# Staphylococcus aureus tgt Queuine tRNA-ribosyltransferase

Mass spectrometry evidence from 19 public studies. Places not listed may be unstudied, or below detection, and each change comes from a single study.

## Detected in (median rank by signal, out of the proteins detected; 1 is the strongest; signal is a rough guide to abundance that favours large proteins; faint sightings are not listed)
  cultured cells: #500 of 1400 (18 studies, middle half 380 to 590)

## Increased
  monensin-resistant mutant 2 vs susceptible parent strain — Staphylococcus aureus USA300 JE2 strains grown in Mueller-Hinton broth — 1.4× (n=2)
  monensin-resistant mutant 3 vs susceptible parent strain — Staphylococcus aureus USA300 JE2 strains grown in Mueller-Hinton broth — 1.4× (n=2)
  monensin-resistant mutant 4 vs susceptible parent strain — Staphylococcus aureus USA300 JE2 strains grown in Mueller-Hinton broth — 1.4× (n=2)

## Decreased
  sorafenib (1.5 µM) vs DMSO — surface proteins shaved from Staphylococcus aureus NCTC 8325 cells — 9.5× (n=4)
  16 h vs 3 h of growth — secreted proteins from Staphylococcus aureus USA300 LAC cultures grown in TSB — 1.7× (n=4)
  cefazolin (16 µg/mL) vs untreated — Staphylococcus aureus USA300 JE2 cultures in BHI broth — 1.6× (n=3)